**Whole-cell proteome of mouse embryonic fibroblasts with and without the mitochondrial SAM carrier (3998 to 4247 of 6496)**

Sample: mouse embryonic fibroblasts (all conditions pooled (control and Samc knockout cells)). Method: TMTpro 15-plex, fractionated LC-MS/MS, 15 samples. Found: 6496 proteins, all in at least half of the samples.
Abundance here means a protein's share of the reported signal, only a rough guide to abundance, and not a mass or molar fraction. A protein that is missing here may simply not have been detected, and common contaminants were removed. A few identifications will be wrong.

Fabp4: 47 ppm; Lrp2: 47 ppm; Tdrd3: 47 ppm; Ldah: 47 ppm; Med27: 47 ppm; 2200002D01Rik: 47 ppm; Ndufa5: 47 ppm; Crebbp: 47 ppm; Cox17: 47 ppm; Trmt10a: 47 ppm; Uckl1: 47 ppm; Fn3krp: 47 ppm; Slc5a3: 47 ppm; Tnfaip2: 47 ppm; Kin: 47 ppm; Mrps10: 47 ppm; Smyd3: 47 ppm; Txndc9: 47 ppm; Gtf2h1: 47 ppm; Gpsm2: 47 ppm; Dnajb12: 47 ppm; Casc3: 47 ppm; Stk25: 47 ppm; Timm10: 47 ppm.
Tmed5: 47 ppm; Rabggtb: 47 ppm; Tbc1d13: 47 ppm; Ndufb3: 47 ppm; Pik3cb: 47 ppm; Orc2: 47 ppm; Wdr62: 47 ppm; Spty2d1: 47 ppm; Znf22: 47 ppm; Timm23: 46 ppm; Tatdn1: 46 ppm; Rnd3: 46 ppm; Pcyt2: 46 ppm; Bri3bp: 46 ppm; Trappc3: 46 ppm; Prkacb: 46 ppm; Eef1akmt1: 46 ppm; Pih1d1: 46 ppm; Itga6: 46 ppm; R3hcc1: 46 ppm; Gfm2: 46 ppm; Naa16: 46 ppm; Adam17: 46 ppm; Adgre5: 46 ppm.
Med10: 46 ppm; Brpf1: 46 ppm; Eogt: 46 ppm; Gk: 46 ppm; Fbxo6: 46 ppm; Ephb3: 46 ppm; Bak1: 46 ppm; Poglut1: 46 ppm; Mpst: 46 ppm; Naa30: 46 ppm; Dnm3: 46 ppm; Cdkn2a: 46 ppm; Atp11b: 45 ppm; Tusc3: 45 ppm; Kank1: 45 ppm; Ptprf: 45 ppm; Ppp2r5e: 45 ppm; Rpp40: 45 ppm; Chchd4: 45 ppm; Enoph1: 45 ppm; Chmp1b1/Chmp1b2: 45 ppm; Fibp: 45 ppm; Gstm2/Gstm4: 45 ppm; Rap2b: 45 ppm.
Map3k2: 45 ppm; Arpc1a: 45 ppm; Protein Njmu-R1 (Q9CYI0): 45 ppm; Irak4: 45 ppm; Rab3b: 45 ppm; Mea1: 45 ppm; Pyroxd1: 45 ppm; Cnot4: 45 ppm; Rnf181: 45 ppm; Slc38a2: 45 ppm; Mrpl24: 45 ppm; Apbb1ip: 45 ppm; Tipin: 45 ppm; Orc4: 45 ppm; Limd2: 45 ppm; Wars2: 45 ppm; Xpnpep3: 45 ppm; Parp4: 45 ppm; Qsox2: 45 ppm; Gxylt1: 45 ppm; Atxn7l3b: 45 ppm; Map3k4: 45 ppm; Cdca8: 45 ppm; Dusp12: 44 ppm.
Scrn2: 44 ppm; Spag5: 44 ppm; Itch: 44 ppm; Tyw1: 44 ppm; Fut11: 44 ppm; Cks2: 44 ppm; Pdcd2: 44 ppm; Chkb: 44 ppm; Prorsd1: 44 ppm; Shroom2: 44 ppm; Pfn2: 44 ppm; Sdhaf2: 44 ppm; Pmm1: 44 ppm; Mrps25: 44 ppm; Spen: 44 ppm; Nubp1: 44 ppm; Cep43: 44 ppm; Cd81: 44 ppm; Cercam: 44 ppm; Yeats4: 44 ppm; Exosc1: 44 ppm; Limch1: 44 ppm; Zgpat: 44 ppm; Dtd1: 44 ppm.
Smpd2: 44 ppm; Derl1: 44 ppm; Cybc1: 44 ppm; Decr2: 44 ppm; Caskin2: 44 ppm; Crtc3: 44 ppm; Clcn7: 44 ppm; Mettl3: 44 ppm; Fsaf1: 44 ppm; Rfx1: 44 ppm; Hectd4: 44 ppm; Nceh1: 44 ppm; Mcfd2: 44 ppm; Itgb5: 44 ppm; Psmf1: 44 ppm; Numb: 44 ppm; Sirt2: 44 ppm; Pgs1: 44 ppm; Cebpb: 44 ppm; Parp2: 44 ppm; Tsr2: 44 ppm; Mcat: 44 ppm; Ggcx: 44 ppm; Itgb6: 44 ppm.
Kdm5c: 44 ppm; Syf2: 44 ppm; Max: 44 ppm; Gdpd1: 43 ppm; Tsc2: 43 ppm; Ap2s1: 43 ppm; Traf2: 43 ppm; Tbc1d22a: 43 ppm; Angptl2: 43 ppm; Atp6v1d: 43 ppm; Rtf2: 43 ppm; Tut4: 43 ppm; Uvrag: 43 ppm; Chmp7: 43 ppm; Actbl2: 43 ppm; Fbxo3: 43 ppm; Spout1: 43 ppm; Noct: 43 ppm; Micos13: 43 ppm; Slc7a5: 43 ppm; Mccc1: 43 ppm; Atxn3: 43 ppm; Dhcr24: 43 ppm; Ska1: 43 ppm.
Mrpl38: 43 ppm; Brms1l: 43 ppm; Ftl1: 43 ppm; Nrm: 43 ppm; Gtf2h4: 43 ppm; Nectin2: 43 ppm; Arsa: 43 ppm; Xylt1: 43 ppm; Gnpnat1: 43 ppm; Mrps16: 43 ppm; Crybg3: 43 ppm; Mrpl53: 43 ppm; Mrps30: 43 ppm; Exosc4: 43 ppm; Crybg1: 43 ppm; Arfgef1: 43 ppm; Ssr3: 43 ppm; Trmt112: 43 ppm; Txn2: 43 ppm; Ngly1: 43 ppm; Skp2: 42 ppm; Ndufs8: 42 ppm; Cxxc1: 42 ppm; Bsdc1: 42 ppm.
Zdhhc13: 42 ppm; Bcr: 42 ppm; Ncbp2: 42 ppm; Cda: 42 ppm; Plpp1: 42 ppm; Ncdn: 42 ppm; Dzip3: 42 ppm; Haus8: 42 ppm; Thtpa: 42 ppm; Wdr44: 42 ppm; Ccdc97: 42 ppm; Etv6: 42 ppm; Akt1s1: 42 ppm; Mettl14: 42 ppm; Slc12a9: 42 ppm; Hltf: 42 ppm; Med19: 42 ppm; Acsf3: 42 ppm; Ubl5: 42 ppm; Dym: 42 ppm; Scaf1: 42 ppm; Smg7: 42 ppm; Lsm8: 42 ppm; Tp53bp2: 42 ppm.
Cdc20: 42 ppm; Prmt9: 42 ppm; Arhgef11: 42 ppm; Mapk12: 42 ppm; Ppp2cb: 42 ppm; Zfx: 42 ppm; Lix1l: 42 ppm; Ecsit: 42 ppm; Alg1: 42 ppm; Stx17: 42 ppm; Polr3f: 42 ppm; Anks1a: 42 ppm; Tmem109: 42 ppm; Snrpd1: 41 ppm; Pstpip2: 41 ppm; Dnajc17: 41 ppm; Ube2e1: 41 ppm; Mbnl2: 41 ppm; Pex3: 41 ppm; Pdcd4: 41 ppm; Cnot7: 41 ppm; Agpat3: 41 ppm; Smad1: 41 ppm; Gcdh: 41 ppm.
Klhl11: 41 ppm; Rnf2: 41 ppm; Khdc4: 41 ppm; Retreg1: 41 ppm; Lactb: 41 ppm; Hemk2: 41 ppm; Kiaa2013: 41 ppm; Inpp5a: 41 ppm; Clasrp: 41 ppm; Trub1: 41 ppm.